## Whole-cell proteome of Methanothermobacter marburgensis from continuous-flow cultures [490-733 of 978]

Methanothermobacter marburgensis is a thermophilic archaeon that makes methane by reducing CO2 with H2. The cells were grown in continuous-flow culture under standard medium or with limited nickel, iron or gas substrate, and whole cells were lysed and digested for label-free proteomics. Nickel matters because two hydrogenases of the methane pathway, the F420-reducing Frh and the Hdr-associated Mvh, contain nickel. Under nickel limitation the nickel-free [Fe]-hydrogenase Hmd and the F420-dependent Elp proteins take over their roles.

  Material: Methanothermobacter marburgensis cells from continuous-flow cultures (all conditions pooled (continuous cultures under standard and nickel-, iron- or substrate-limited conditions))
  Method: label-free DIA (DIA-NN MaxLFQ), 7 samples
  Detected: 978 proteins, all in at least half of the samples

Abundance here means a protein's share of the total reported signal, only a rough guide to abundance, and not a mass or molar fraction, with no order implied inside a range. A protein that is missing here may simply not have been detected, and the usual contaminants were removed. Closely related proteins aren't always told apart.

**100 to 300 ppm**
  Predicted acetyl-coenzyme A synthetase (acsA1)
  S-inosyl-L-homocysteine hydrolase (ahcY)
  2,3-bisphosphoglycerate-independent phosphoglycerate mutase (apgM)
  Argininosuccinate synthase (argG)
  Arginine--tRNA ligase (argS)
  Chorismate mutase (aroH)
  Methyl-coenzyme M reductase, component A2 (atwA)
  Acetyl-CoA decarbonylase/synthase complex subunit beta (cdhC)
  Cyclic 2,3-diphosphoglycerate synthetase (cpgS)
  Formylmethanofuran--tetrahydromethanopterin formyltransferase-like protein (ehaS)
  Translation initiation factor 2 subunit gamma (eif2g)
  Sulfur carrier protein FdhD (fdhD)
  F420-reducing hydrogenase, subunit delta (frhD)
  Signal recognition particle receptor FtsY (ftsY)
  GTP cyclohydrolase III (gch3)
  Inosine-5'-monophosphate dehydrogenase (guaB)
  Hmd co-occurring protein HcgG (hcgG)
  1-(5-phosphoribosyl)-5-[(5-phosphoribosylamino)methylideneamino] imidazole-4-carboxamide isomerase (hisA)
  Predicted type I restriction-modification enzyme, subunit R (hsdR1)
  Predicted myo-inositol-1-phosphate synthase (ino)
  2-oxoglutarate synthase subunit KorB (korB)
  Leucine--tRNA ligase (leuS)
  Lysine--tRNA ligase (lysS)
  Predicted molybdenum cofactor biosynthesis protein MoaE (moaE)
  Uncharacterized protein (MTBMA_c00430)
  Uncharacterized protein (MTBMA_c00660)
  HypE-related protein (MTBMA_c01080)
  Uncharacterized protein (MTBMA_c01260)
  Predicted glutaredoxin (MTBMA_c01630)
  Predicted deoxycytidine triphosphate deaminase (MTBMA_c01910)
  Predicted phosphoserine phosphatase (MTBMA_c02110)
  UTRA domain-containing protein (MTBMA_c02170)
  4Fe-4S ferredoxin-type domain-containing protein (MTBMA_c02630)
  DUF357 domain-containing protein (MTBMA_c02680)
  Sua5-related protein (MTBMA_c02700)
  Predicted ATPase (MTBMA_c02730)
  Uncharacterized protein (MTBMA_c03080)
  Thioredoxin-related protein (MTBMA_c03210)
  Molybdenum cofactor biosynthesis protein MoaB (MTBMA_c04310)
  Methanogenesis marker protein 17 (MTBMA_c04410)
  Uncharacterized protein (MTBMA_c04710)
  Zn-ribbon containing protein (MTBMA_c04770)
  Uncharacterized protein (MTBMA_c04830)
  SOUL heme-binding protein (MTBMA_c05640)
  Predicted transcriptional regulator (MTBMA_c06140)
  Uncharacterized protein (MTBMA_c06680)
  Predicted sugar phosphate isomerase / epimerase (MTBMA_c06970)
  Predicted phospholipid-binding protein (MTBMA_c07230)
  Uncharacterized protein (MTBMA_c08220)
  Predicted M42 aminopeptidase (MTBMA_c08320)
  Predicted protease (MTBMA_c08600)
  DNA protection during starvation protein (MTBMA_c08670)
  Predicted ATPase (MTBMA_c09730)
  Predicted Mn2+/Zn2+ ABC transporter, ATPase component (MTBMA_c09850)
  KEOPS complex Pcc1-like subunit (MTBMA_c10650)
  Predicted pseudomurein-binding protein (MTBMA_c11150)
  Predicted pseudomurein-binding protein (MTBMA_c11910)
  Uncharacterized protein (MTBMA_c13240)
  Biopolymer transporter ExbD (MTBMA_c14030)
  NYN domain-containing protein (MTBMA_c14520)
  Predicted sensory transduction histidine kinase (MTBMA_c14790)
  Predicted hydrolase (MTBMA_c14810)
  Pyridoxamine 5'-phosphate oxidase putative domain-containing protein (MTBMA_c14820)
  Predicted transcriptional regulator (MTBMA_c15710)
  CBS domain-containing protein (MTBMA_c16080)
  Predicted phosphatase (MTBMA_c17450)
  4Fe-4S domain-containing protein (MTBMA_c17490)
  DUF2299 domain-containing protein (MTBMA_c17970)
  Predicted UDP-N-acetylmuramate-alanine ligase (murD1)
  Nascent polypeptide-associated complex protein (nac)
  Nicotinamide-nucleotide adenylyltransferase (nadD)
  Putative nickel-responsive regulator (nikR3)
  Anaerobic ribonucleotide-triphosphate reductase (nrdD)
  Transcription elongation factor Spt5 (nusG)
  Proteasome-activating nucleotidase (pan)
  Pyruvoyl-dependent arginine decarboxylase (pdaD)
  Phosphoglycerate kinase (pgk)
  2,3-bisphosphoglycerate-independent phosphoglycerate mutase (pgm)
  Pyruvate synthase subunit PorA (porA)
  Phosphoenolpyruvate synthase (ppsA2)
  Predicted extracellular phosphate-binding protein (pstS2)
  Adenylosuccinate synthetase (purA)
  Phosphoribosylformylglycinamidine synthase subunit PurL (purL)
  CTP synthase (pyrG)
  DNA repair and recombination protein RadA (radA)
  Ribonuclease J (rnj)
  50S ribosomal protein L15e (rpl15e)
  50S ribosomal protein L18 (rpl18)
  50S ribosomal protein L23 (rpl23p)
  50S ribosomal protein L39e (rpl39e)
  DNA-directed RNA polymerase subunit A'' (rpoA2)
  DNA-directed RNA polymerase (rpoB1)
  30S ribosomal protein S5 (rps5)
  Predicted zinc metalloprotease (tldD)
  Type 2 DNA topoisomerase 6 subunit A (top6A)
  N-(5'-phosphoribosyl)anthranilate isomerase (trpF)
  Flavin prenyltransferase UbiX (ubiX)

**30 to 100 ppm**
  Alanine--tRNA ligase (alaS)
  Argininosuccinate lyase (argH)
  Predicted biotin biosynthesis protein (bioY)
  Carbamoyl-phosphate synthase small chain (carA)
  Precorrin-8X methylmutase (cbiC)
  Predicted precorrin-4 methylase (cbiF)
  Precorrin-3B C17 methylase (cbiH)
  Precorrin-6X reductase (cbiJ)
  Putative (R)-citramalate synthase CimA (cimA)
  Cytidylate kinase (cmk)
  7,8-didemethyl-8-hydroxy-5-deazariboflavin synthase (cofG)
  5-amino-6-(D-ribitylamino)uracil--L-tyrosine 4-hydroxyphenyl transferase (cofH)
  Sulfopyruvate decarboxylase, alpha subunit (comD)
  Sulfopyruvate decarboxylase, beta subunit (comE)
  Uroporphyrin-III C-methyltransferase (cysG1)
  DNA primase DnaG (dnaG)
  Energy-converting hydrogenase A, subunit P (ehaP)
  Energy-converting hydrogenase B, subunit M (ehbM)
  Translation initiation factor 2 subunit alpha (eif2a)
  Glutamyl-tRNA(Gln) amidotransferase subunit E (gatE)
  Glutamine--fructose-6-phosphate aminotransferase [isomerizing] (glmS)
  Glutamate--tRNA ligase (gltX)
  GMP synthase [glutamine-hydrolyzing] subunit A (guaAA)
  GMP synthase [glutamine-hydrolyzing] subunit B (guaAB)
  Hydroxylamine reductase (hcp)
  Uroporphyrinogen-III synthase (hemD)
  Histidinol-phosphate aminotransferase (hisC)
  Histidine--tRNA ligase (hisS)
  DNA-binding protein (hmtA)
  Hypoxanthine/guanine phosphoribosyltransferase (hpt)
  Isoleucine--tRNA ligase (ileS)
  Indolepyruvate oxidoreductase subunit IorA (iorA)
  Predicted 2-isopropylmalate synthase (leuA1)
  RNA 2',3'-cyclic phosphodiesterase (ligT)
  Predicted lysine-oxoglutarate reductase/saccharopine dehydrogenase (lor)
  Methionine aminopeptidase (map)
  Malate dehydrogenase (mdh)
  Predicted helicase (MTBMA_c00040)
  UPF0284 protein MTBMA_c00140 (MTBMA_c00140)
  Predicted signal peptidase (MTBMA_c00350)
  Predicted iron-sulfur flavoprotein (MTBMA_c00560)
  DUF1786 domain-containing protein (MTBMA_c00600)
  Pyrrolo-quinoline quinone repeat domain-containing protein (MTBMA_c00680)
  UGSC-like domain-containing protein (MTBMA_c01270)
  Predicted phosphomannomutase (MTBMA_c01700)
  Predicted carbonic anhydrase/acetyltransferase (MTBMA_c01740)
  Predicted FeMo cofactor biosynthesis protein (MTBMA_c01800)
  Probable S-methyl-5'-thioinosine phosphorylase (MTBMA_c01820)
  Predicted RNA-binding protein (MTBMA_c02030)
  Oligosaccharyl transferase (MTBMA_c02090)
  Uncharacterized protein (MTBMA_c02130)
  Dihydrolipoamide dehydrogenase-related protein (MTBMA_c02310)
  Predicted regulatory protein (MTBMA_c02330)
  Predicted hydrolase (MTBMA_c02460)
  4Fe-4S domain-containing protein (MTBMA_c02500)
  PK_C domain-containing protein (MTBMA_c02540)
  Predicted ATPase (MTBMA_c02810)
  Putative membrane protein (MTBMA_c02820)
  Carbon monoxide dehydrogenase, iron sulfur subunit (MTBMA_c02930)
  DUF89 domain-containing protein (MTBMA_c03200)
  Uncharacterized protein (MTBMA_c03240)
  Predicted alpha,alpha-trehalose-phosphate synthase (MTBMA_c03330)
  Phosphoesterase (MTBMA_c03500)
  Predicted ATPase (MTBMA_c03840)
  4Fe-4S ferredoxin-type domain-containing protein (MTBMA_c03960)
  2-phosphoglycerate kinase related protein with an additional conserved domain (MTBMA_c04050)
  UPF0173 metal-dependent hydrolase MTBMA_c04740 (MTBMA_c04740)
  Protein translation factor SUI1 homolog (MTBMA_c04990)
  Isopentenyl phosphate kinase (MTBMA_c05360)
  CCG domain-containing protein (MTBMA_c05890)
  Pseudomurein-binding protein (MTBMA_c05940)
  Predicted glutamate synthase, subunit 3 (MTBMA_c06430)
  DUF483 domain-containing protein (MTBMA_c06850)
  F420-dependent sulfite reductase (MTBMA_c07290)
  DUF4367 domain-containing protein (MTBMA_c07380)
  ATP-binding protein (MTBMA_c07500)
  4-phosphopantoate--beta-alanine ligase (MTBMA_c08300)
  Predicted sensory transduction histidine kinase (MTBMA_c08420)
  DZANK-type domain-containing protein (MTBMA_c08590)
  Predicted regulator protein (MTBMA_c08940)
  Predicted pseudomurein-binding protein (MTBMA_c09110)
  MobA-related protein (MTBMA_c09160)
  Geranylgeranylglyceryl phosphate synthase (MTBMA_c09410)
  Uncharacterized protein (MTBMA_c09460)
  Methyltransferase domain-containing protein (MTBMA_c09590)
  Predicted AAA+ class ATPase with chaperone activity (MTBMA_c09960)
  Uncharacterized protein (MTBMA_c10170)
  TOPRIM domain-containing protein (MTBMA_c10270)
  Predicted thioesterase (MTBMA_c10390)
  Probable Brix domain-containing ribosomal biogenesis protein (MTBMA_c10660)
  PHB domain-containing protein (MTBMA_c10800)
  Predicted transcriptional regulator (MTBMA_c10880)
  DUF356 domain-containing protein (MTBMA_c11260)
  Predicted metal-dependent hydrolase (MTBMA_c11460)
  DUF1894 domain-containing protein (MTBMA_c11720)
  Beta-ribofuranosylaminobenzene 5'-phosphate synthase (MTBMA_c12280)
  Predicted phosphosugar isomerase (MTBMA_c12570)
  H/ACA RNA-protein complex component Gar1 (MTBMA_c12810)
  Predicted demethylmenaquinone methyltransferase (MTBMA_c12830)
  Uncharacterized protein (MTBMA_c12910)
  Predicted oxidoreductase (MTBMA_c13010)
  DUF22 domain-containing protein (MTBMA_c13380)
  Lactaldehyde dehydrogenase (MTBMA_c13630)
  Predicted sensory transduction histidine kinase (MTBMA_c13690)
  YcaO domain-containing protein (MTBMA_c13710)
  TfuA domain-containing protein (MTBMA_c13720)
  Predicted FMN-binding protein (MTBMA_c13980)
  RcpC domain-containing protein (MTBMA_c14100)
  Predicted peptidase (MTBMA_c14580)
  Predicted ABC transporter, ATPase component (MTBMA_c14760)
  DUF2120 domain-containing protein (MTBMA_c15750)
  Zinc-ribbon domain-containing protein (MTBMA_c16630)
  Gins51 C-terminal domain-containing protein (MTBMA_c16970)
  Predicted methyltransferase (MTBMA_c17150)
  Predicted dehydrogenase (MTBMA_c17440)
  Predicted replication factor A (MTBMA_c17710)
  Predicted DNA-binding protein (MTBMA_c17770)
  Predicted glycyl radical-activating enzyme (MTBMA_c17810)
  Quinolinate synthase A (nadA)
  Bifunctional NAD(P)H-hydrate repair enzyme (nnrD)
  Predicted ribosome biogenesis protein Nop56 (nop56)
  Proline--tRNA ligase (proS)
  Phosphate import ATP-binding protein PstB (pstB)
  Phosphoribosylformylglycinamidine cyclo-ligase (purM)
  Pyruvate carboxylase, subunit A (pycA)
  Orotidine 5'-phosphate decarboxylase (pyrF)
  Probable dihydroorotate dehydrogenase B (NAD(+)), electron transfer subunit (pyrK)
  2,5-diamino-6-(5-phospho-D-ribosylamino)pyrimidin-4(3H)-one reductase (ribD)
  Riboflavin kinase (ribK)
  Ribonuclease P protein component 1 (rnp1)
  50S ribosomal protein L14 (rpl14p)
  50S ribosomal protein L34e (rpl34e)
  50S ribosomal protein L40e (rpl40e)
  DNA-directed RNA polymerase subunit beta (rpoB2)
  DNA-directed RNA polymerase subunit D (rpoD)
  DNA-directed RNA polymerase (rpoL)
  30S ribosomal protein S3Ae (rps3ae)
  Type-2 serine--tRNA ligase (serS)
  Predicted arginase/agmatinase/formimionoglutamate hydrolase (speB)
  5'-nucleotidase SurE (surE)
  Fumarate reductase (CoM/CoB) subunit A (tfrA)
  Probable tRNA sulfurtransferase (thiI)
  Homoserine dehydrogenase (thrA)
  Threonine--tRNA ligase (thrS)
  Tryptophan synthase alpha chain (trpA)
  Predicted thioredoxin reductase (trxB)
  Valine--tRNA ligase (valS)